**Clostridioides difficile N-acetylmuramoyl-L-alanine amidase,autolysin cwp6 (cwp6) [Q183L9]**

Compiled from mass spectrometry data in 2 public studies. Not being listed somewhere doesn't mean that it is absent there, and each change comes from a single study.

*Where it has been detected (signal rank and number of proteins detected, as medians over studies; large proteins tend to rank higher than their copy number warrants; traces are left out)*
* cultured cells  rank 500 of 1500 (2 studies, 300 to 700)
* cultured cells (Clostridioides difficile with Agathobacter rectalis)  rank 1100 of 1700 (1 study)

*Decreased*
* Clostridioides difficile 630 grown anaerobically in mGAM medium | co-culture with Agathobacter rectalis vs mono-culture | 6.3x (n=4)